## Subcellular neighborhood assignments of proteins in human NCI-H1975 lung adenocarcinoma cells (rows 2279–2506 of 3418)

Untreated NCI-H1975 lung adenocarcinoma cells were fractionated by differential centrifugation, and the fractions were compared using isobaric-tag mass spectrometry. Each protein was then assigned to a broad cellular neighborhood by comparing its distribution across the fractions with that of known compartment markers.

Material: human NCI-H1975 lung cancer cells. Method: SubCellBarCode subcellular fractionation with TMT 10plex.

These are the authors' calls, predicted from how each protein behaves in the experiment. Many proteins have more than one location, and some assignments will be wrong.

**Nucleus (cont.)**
gene	protein_name	note
PDIA6	Protein disulfide-isomerase A6	UniProt gives endoplasmic reticulum and cell membrane
PDK4	[Pyruvate dehydrogenase (acetyl-transferring)] kinase isozyme 4, mitochondrial	UniProt gives mitochondrion
PDLIM2	PDZ and LIM domain protein 2	
PDLIM7	PDZ and LIM domain protein 7	UniProt gives cytoplasm and cytoskeleton
PDS5A	Sister chromatid cohesion protein PDS5 homolog A	
PDS5B	Sister chromatid cohesion protein PDS5 homolog B	
PEAK1	Inactive tyrosine-protein kinase PEAK1	UniProt gives cytoplasm and cytoskeleton
PEG3	Paternally-expressed gene 3 protein	
PELP1	Proline-, glutamic acid- and leucine-rich protein 1	
PES1	Pescadillo homolog	
PGBD2	PiggyBac transposable element-derived protein 2	
PHAX	Phosphorylated adapter RNA export protein	
PHC2	Polyhomeotic-like protein 2	
PHF1	PHD finger protein 1	
PHF10	PHD finger protein 10	
PHF12	PHD finger protein 12	
PHF2	Lysine-specific demethylase PHF2	
PHF21A	PHD finger protein 21A	
PHF21B	PHD finger protein 21B	
PHF23	PHD finger protein 23	
PHF3	PHD finger protein 3	
PHF6	PHD finger protein 6	
PHIP	PH-interacting protein	
PHRF1	PHD and RING finger domain-containing protein 1	
PIAS1	E3 SUMO-protein ligase PIAS1	
PIAS2	E3 SUMO-protein ligase PIAS2	
PIAS4	E3 SUMO-protein ligase PIAS4	
PIBF1	Progesterone-induced-blocking factor 1	
PINX1	PIN2/TERF1-interacting telomerase inhibitor 1	
PITX1	Pituitary homeobox 1	
PKNOX1	Homeobox protein PKNOX1	
PLA2G12A	Group XIIA secretory phospholipase A2	UniProt gives secreted and cytoplasm
PLA2G15	Lysosomal phospholipase A and acyltransferase	UniProt gives lysosome and secreted
PLA2G4D	Cytosolic phospholipase A2 delta	UniProt gives cytoplasm and cytosol
PLCXD3	PI-PLC X domain-containing protein 3	UniProt gives cytoplasm
PLEKHA3	Pleckstrin homology domain-containing family A member 3	UniProt gives Golgi
PLEKHJ1	Pleckstrin homology domain-containing family J member 1	
PLEKHM3	Pleckstrin homology domain-containing family M member 3	UniProt gives cytoplasm and Golgi
PLOD2	Procollagen-lysine,2-oxoglutarate 5-dioxygenase 2	UniProt gives rough endoplasmic reticulum membrane
PLRG1	Pleiotropic regulator 1	
PML	Protein PML	
PMS1	PMS1 protein homolog 1	
PMS2	Mismatch repair endonuclease PMS2	
PNISR	Arginine/serine-rich protein PNISR	
PNKP	Bifunctional polynucleotide phosphatase/kinase	
PNN	Pinin	
PNO1	RNA-binding protein PNO1	
POFUT1	GDP-fucose protein O-fucosyltransferase 1	UniProt gives endoplasmic reticulum
POFUT2	GDP-fucose protein O-fucosyltransferase 2	UniProt gives endoplasmic reticulum and Golgi
POGK	Pogo transposable element with KRAB domain	
POGLUT1	Protein O-glucosyltransferase 1	UniProt gives endoplasmic reticulum
POGZ	Pogo transposable element with ZNF domain	
POLA1	DNA polymerase alpha catalytic subunit	
POLB	DNA polymerase beta	
POLD1	DNA polymerase delta catalytic subunit	
POLD2	DNA polymerase delta subunit 2	
POLD3	DNA polymerase delta subunit 3	
POLD4	DNA polymerase delta subunit 4	
POLDIP3	Polymerase delta-interacting protein 3	
POLE	DNA polymerase epsilon catalytic subunit A	
POLE2	DNA polymerase epsilon subunit 2	
POLK	DNA polymerase kappa	
POLL	DNA polymerase lambda	
POLR1A	DNA-directed RNA polymerase I subunit RPA1	
POLR1B	DNA-directed RNA polymerase I subunit RPA2	
POLR1D	DNA-directed RNA polymerases I and III subunit RPAC2	
POLR1E	DNA-directed RNA polymerase I subunit RPA49	
POLR2A	DNA-directed RNA polymerase II subunit RPB1	
POLR2G	DNA-directed RNA polymerase II subunit RPB7	
POLR3A	DNA-directed RNA polymerase III subunit RPC1	
POLR3B	DNA-directed RNA polymerase III subunit RPC2	
POLR3C	DNA-directed RNA polymerase III subunit RPC3	
POLR3D	DNA-directed RNA polymerase III subunit RPC4	
POLR3E	DNA-directed RNA polymerase III subunit RPC5	
POLR3F	DNA-directed RNA polymerase III subunit RPC6	
POLR3G	DNA-directed RNA polymerase III subunit RPC7	
POLR3K	DNA-directed RNA polymerase III subunit RPC10	
POM121	Nuclear envelope pore membrane protein POM 121	
POM121C	Nuclear envelope pore membrane protein POM 121C	
POP1	Ribonucleases P/MRP protein subunit POP1	
POP4	Ribonuclease P protein subunit p29	
POP5	Ribonuclease P/MRP protein subunit POP5	
POP7	Ribonuclease P protein subunit p20	
POU2F1	POU domain, class 2, transcription factor 1	
PPARD	Peroxisome proliferator-activated receptor delta	
PPIB	Peptidyl-prolyl cis-trans isomerase B	UniProt gives virion and endoplasmic reticulum
PPIC	Peptidyl-prolyl cis-trans isomerase C	UniProt gives cytoplasm
PPIE	Peptidyl-prolyl cis-trans isomerase E	
PPIG	Peptidyl-prolyl cis-trans isomerase G	
PPIL2	RING-type E3 ubiquitin-protein ligase PPIL2	
PPIL4	Peptidyl-prolyl cis-trans isomerase-like 4	
PPL	Periplakin	UniProt gives cell junction and desmosome
PPM1G	Protein phosphatase 1G	UniProt gives cytoplasm and membrane
PPP1R10	Serine/threonine-protein phosphatase 1 regulatory subunit 10	
PPP1R12B	Protein phosphatase 1 regulatory subunit 12B	UniProt gives cytoplasm and cytoskeleton
PPP1R3B	Protein phosphatase 1 regulatory subunit 3B	
PPP1R8	Nuclear inhibitor of protein phosphatase 1	
PPP4R2	Serine/threonine-protein phosphatase 4 regulatory subunit 2	
PPP4R3A	Serine/threonine-protein phosphatase 4 regulatory subunit 3A	
PPP4R3B	Serine/threonine-protein phosphatase 4 regulatory subunit 3B	
PPRC1	Peroxisome proliferator-activated receptor gamma coactivator-related protein 1	
PPT1	Palmitoyl-protein thioesterase 1	UniProt gives lysosome and secreted
PPWD1	Peptidylprolyl isomerase domain and WD repeat-containing protein 1	
PQBP1	Polyglutamine-binding protein 1	
PRAME	Melanoma antigen preferentially expressed in tumors	
PRC1	Protein regulator of cytokinesis 1	
PRCC	Proline-rich protein PRCC	
PRCP	Lysosomal Pro-X carboxypeptidase	UniProt gives lysosome
PRDM10	PR domain zinc finger protein 10	
PRDM15	PR domain zinc finger protein 15	
PRDM2	PR domain zinc finger protein 2	
PRDX4	Peroxiredoxin-4	UniProt gives cytoplasm and endoplasmic reticulum
PRIM2	DNA primase large subunit	
PRKCSH	Glucosidase 2 subunit beta	UniProt gives endoplasmic reticulum
PRKDC	DNA-dependent protein kinase catalytic subunit	
PRKRA	Interferon-inducible double-stranded RNA-dependent protein kinase activator A	UniProt gives cytoplasm and perinuclear region
PRKRIP1	PRKR-interacting protein 1	
PRMT1	Protein arginine N-methyltransferase 1	
PRMT6	Protein arginine N-methyltransferase 6	
PRMT8	Protein arginine N-methyltransferase 8	UniProt gives cell membrane
PRPF18	Pre-mRNA-splicing factor 18	
PRPF19	Pre-mRNA-processing factor 19	
PRPF3	U4/U6 small nuclear ribonucleoprotein Prp3	
PRPF31	U4/U6 small nuclear ribonucleoprotein Prp31	
PRPF38A	Pre-mRNA-splicing factor 38A	
PRPF38B	Pre-mRNA-splicing factor 38B	
PRPF39	Pre-mRNA-processing factor 39	
PRPF4	U4/U6 small nuclear ribonucleoprotein Prp4	
PRPF40A	Pre-mRNA-processing factor 40 homolog A	
PRPF40B	Pre-mRNA-processing factor 40 homolog B	
PRPF6	Pre-mRNA-processing factor 6	
PRR12	Proline-rich protein 12	
PRR14	Proline-rich protein 14	
PRR14L	Protein PRR14L	
PRR3	Proline-rich protein 3	
PRR36	Proline-rich protein 36	
PRRC2A	Protein PRRC2A	
PRRC2B	Protein PRRC2B	
PRRC2C	Protein PRRC2C	UniProt gives cytoplasm and stress granule
PRSS22	Brain-specific serine protease 4	UniProt gives secreted
PSG3	Pregnancy-specific beta-1-glycoprotein 3	UniProt gives secreted
PSMC3IP	Homologous-pairing protein 2 homolog	
PSME3	Proteasome activator complex subunit 3	
PSPC1	Paraspeckle component 1	
PTBP2	Polypyrimidine tract-binding protein 2	
PTPN2	Tyrosine-protein phosphatase non-receptor type 2	
PTX3	Pentraxin-related protein PTX3	UniProt gives secreted
PUF60	Poly(U)-binding-splicing factor PUF60	
PUM1	Pumilio homolog 1	UniProt gives cytoplasm and p-body
PUM2	Pumilio homolog 2	UniProt gives cytoplasm and cytoplasmic granule
PUM3	Pumilio homolog 3	
PURA	Transcriptional activator protein Pur-alpha	
PURB	Transcriptional regulator protein Pur-beta	
PUS1	Pseudouridylate synthase 1 homolog	
PUS10	tRNA pseudouridine synthase Pus10	
PUS3	tRNA pseudouridine(38/39) synthase	
PUS7	Pseudouridylate synthase 7 homolog	
PUS7L	Pseudouridylate synthase PUS7L	
PWP1	Periodic tryptophan protein 1 homolog	
PWP2	Periodic tryptophan protein 2 homolog	
PWWP2A	PWWP domain-containing protein 2A	
PWWP2B	PWWP domain-containing protein 2B	
PYGO2	Pygopus homolog 2	
PYM1	Partner of Y14 and mago	
QRICH1	Transcriptional regulator QRICH1	
QSER1	Glutamine and serine-rich protein 1	
RAB11FIP1	Rab11 family-interacting protein 1	UniProt gives recycling endosome and cytoplasmic vesicle
RAB11FIP3	Rab11 family-interacting protein 3	UniProt gives endosome membrane and recycling endosome membrane
RAB11FIP4	Rab11 family-interacting protein 4	UniProt gives endosome and cytoplasm
RAB11FIP5	Rab11 family-interacting protein 5	UniProt gives cytoplasm and recycling endosome membrane
RACK1	Small ribosomal subunit protein RACK1	
RAD17	Cell cycle checkpoint protein RAD17	
RAD18	E3 ubiquitin-protein ligase RAD18	
RAD21	Double-strand-break repair protein rad21 homolog	
RAD50	DNA repair protein RAD50	
RAD51D	DNA repair protein RAD51 homolog 4	
RAD54B	DNA repair and recombination protein RAD54B	
RAD54L2	Helicase ARIP4	
RAD9A	Cell cycle checkpoint control protein RAD9A	
RAE1	mRNA export factor RAE1	
RAI1	Retinoic acid-induced protein 1	
RALY	RNA-binding protein Raly	
RALYL	RNA-binding Raly-like protein	
RANBP2	E3 SUMO-protein ligase RanBP2	
RANBP3	Ran-binding protein 3	
RARA	Retinoic acid receptor alpha	
RARG	Retinoic acid receptor gamma	
RASSF9	Ras association domain-containing protein 9	UniProt gives endosome
RAVER1	Ribonucleoprotein PTB-binding 1	
RB1	Retinoblastoma-associated protein	
RBAK	RB-associated KRAB zinc finger protein	
RBBP5	Retinoblastoma-binding protein 5	
RBBP6	E3 ubiquitin-protein ligase RBBP6	
RBBP7	Histone-binding protein RBBP7	
RBBP8	DNA endonuclease RBBP8	
RBBP8NL	RBBP8 N-terminal-like protein	
RBL1	Retinoblastoma-like protein 1	
RBL2	Retinoblastoma-like protein 2	
RBM10	RNA-binding protein 10	
RBM12	RNA-binding protein 12	
RBM12B	RNA-binding protein 12B	
RBM15	RNA-binding protein 15	
RBM17	Splicing factor 45	
RBM19	Probable RNA-binding protein 19	
RBM22	Pre-mRNA-splicing factor RBM22	
RBM23	Probable RNA-binding protein 23	
RBM25	RNA-binding protein 25	
RBM26	RNA-binding protein 26	
RBM27	RNA-binding protein 27	
RBM28	RNA-binding protein 28	
RBM3	RNA-binding protein 3	
RBM33	RNA-binding protein 33	
RBM34	RNA-binding protein 34	
RBM41	RNA-binding protein 41	
RBM42	RNA-binding protein 42	
RBM45	RNA-binding protein 45	
RBM47	RNA-binding protein 47	
RBM48	RNA-binding protein 48	
RBM7	RNA-binding protein 7	
RBM8A	RNA-binding protein 8A	
RBMS1	RNA-binding motif, single-stranded-interacting protein 1	
RBMS2	RNA-binding motif, single-stranded-interacting protein 2	
RBMX	RNA-binding motif protein, X chromosome	
RBMX2	RNA-binding motif protein, X-linked 2	
RBMXL1	RNA binding motif protein, X-linked-like-1	
RBPJ	Recombining binding protein suppressor of hairless	
RBSN	Rabenosyn-5	UniProt gives cell membrane and early endosome membrane
RBX1	E3 ubiquitin-protein ligase RBX1	